# Hex2Cer 18:1;O2/24:1

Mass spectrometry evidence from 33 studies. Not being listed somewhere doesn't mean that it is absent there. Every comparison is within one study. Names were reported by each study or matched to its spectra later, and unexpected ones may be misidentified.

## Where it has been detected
• blood plasma (Homo sapiens); 4 studies
• blood plasma (Mus musculus); 4 studies
• liver (Mus musculus); 4 studies
• blood serum (Bos taurus); 1 study
• 17CM98 cells (Canis lupus familiaris); 1 study
• Abram cells (Canis lupus familiaris); 1 study
• Angus cells (Canis lupus familiaris); 1 study
• Bliley cells (Canis lupus familiaris); 1 study
• C2 cells (Canis lupus familiaris); 1 study
• CML6M cells (Canis lupus familiaris); 1 study
• CMT12 cells (Canis lupus familiaris); 1 study
• CMT27 cells (Canis lupus familiaris); 1 study
• CTAC cells (Canis lupus familiaris); 1 study
• D17 cells (Canis lupus familiaris); 1 study
• DH82 cells (Canis lupus familiaris); 1 study
• Gracie cells (Canis lupus familiaris); 1 study
• HMPOS cells (Canis lupus familiaris); 1 study
• Moresco cells (Canis lupus familiaris); 1 study
• Nike cells (Canis lupus familiaris); 1 study
• OS24 cells (Canis lupus familiaris); 1 study
• OSA8 cells (Canis lupus familiaris); 1 study
• SB cells (Canis lupus familiaris); 1 study
• STSA-1 cells (Canis lupus familiaris); 1 study
• Tyler1 cells (Canis lupus familiaris); 1 study
• Tyler2 cells (Canis lupus familiaris); 1 study
• Yamane cells (Canis lupus familiaris); 1 study
• subcutaneous adipose tissue (Homo sapiens); 1 study
• visceral adipose tissue (Homo sapiens); 1 study
• melanoma xenograft tumor (Homo sapiens with Mus musculus); 1 study
• bone (Homo sapiens); 1 study
• superior frontal grey matter (Homo sapiens); 1 study
• superior frontal white matter (Homo sapiens); 1 study
• superior parietal grey matter (Homo sapiens); 1 study
• superior parietal white matter (Homo sapiens); 1 study
• A375 cells (Homo sapiens); 1 study
• hippocampus (Homo sapiens); 1 study
• aortic valve (Homo sapiens); 1 study
• feces (Homo sapiens); 1 study
• MIA PaCa-2 cells (Homo sapiens); 1 study
• blood (Homo sapiens); 1 study
• RCC4 cells (Homo sapiens); 1 study
• HT-1080 cells (Homo sapiens); 1 study
• feces (Mus musculus); 1 study
• kidney (Mus musculus); 1 study
• heart (Mus musculus); 1 study
• heart ventricle (Mus musculus); 1 study
• CD8+ T cells (Mus musculus); 1 study
• bone marrow-derived macrophages (Mus musculus); 1 study
• brain (Mus musculus); 1 study
• blood plasma (Rattus norvegicus); 1 study

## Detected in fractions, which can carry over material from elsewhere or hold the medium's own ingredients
• heart, mitochondria (Mus musculus); 1 study
• kidney cortex, mitochondria (Rattus norvegicus); 1 study

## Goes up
• tricuspid aortic valve tissue from female patients with fibro-calcific aortic valve disease | fibrotic vs mildly diseased section | 2.5-fold (n=6)
• tricuspid aortic valve tissue from female patients with fibro-calcific aortic valve disease | calcific vs mildly diseased section | 3.8-fold (n=6)
• tricuspid aortic valve tissue from male patients with fibro-calcific aortic valve disease | calcific vs mildly diseased section | 2.2-fold (n=8)
• human feces | colorectal cancer vs healthy controls | 3-fold (n=30)
• hearts (ventricles) of adult male FVB/N mice | severe transverse aortic constriction vs sham surgery | 1.6-fold (n=5)
• left ventricle heart tissue of mice | infarct region 3 h after ischemia/reperfusion vs sham control | 2.4-fold (n=6)
• left ventricle heart tissue of mice | infarct region 24 h after ischemia/reperfusion vs sham control | 2.2-fold (n=6)
• left ventricle heart tissue of mice | infarct region 3 days after ischemia/reperfusion vs sham control | 4.1-fold (n=6)
• left ventricle heart tissue of mice | infarct region 7 days after ischemia/reperfusion vs sham control | 3-fold (n=6)
• left ventricle heart tissue of mice | border region 3 days after ischemia/reperfusion vs sham control | 3.8-fold (n=6)
• ventricles of 26-week-old male mice | dilated cardiomyopathy vs non-transgenic, both on standard chow | 1.5-fold (n=7)

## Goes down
• plasma of mice bearing WM3000 human melanoma xenografts | long-chain triglyceride ketogenic diet vs control diet | 2.3-fold (n=12)
• plasma of mice bearing WM3000 human melanoma xenografts | LCT-MCT ketogenic diet vs control diet | 2-fold (n=12)
• plasma of mice bearing WM47 human melanoma xenografts | long-chain triglyceride ketogenic diet vs control diet | 3.3-fold (n=7)
• blood plasma of 26-week-old female mice | alkylglycerol diet vs standard chow, in dilated cardiomyopathy | 2-fold (n=7)
• blood plasma of 26-week-old female mice | alkylglycerol diet vs standard chow, in non-transgenic mice | 2.3-fold (n=11)
• blood plasma of adult male FVB/NJ mice | streptozotocin-induced diabetes (16 weeks) vs non-diabetic vehicle | 2.8-fold (n=6)
• bone marrow-derived macrophages from mice | LPS plus IFNγ vs untreated | 1.8-fold (n=4)
• activated OT-I CD8+ T cells from mice expanded in culture | phosphoethanolamine (1 day) vs control medium | 2-fold (n=5)
• activated OT-I CD8+ T cells from mice expanded in culture | phosphoethanolamine (3 days) vs control medium | 5-fold (n=5)
• activated OT-I CD8+ T cells from mice expanded in culture | phosphoethanolamine (5 days) vs control medium | 4.6-fold (n=5)

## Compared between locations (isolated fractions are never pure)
• left ventricle heart tissue of mice | infarct vs remote region 3 days after ischemia/reperfusion | 3.4-fold higher (n=6)
• Homo sapiens | visceral vs subcutaneous adipose tissue, lean | 5.5-fold higher (n=3)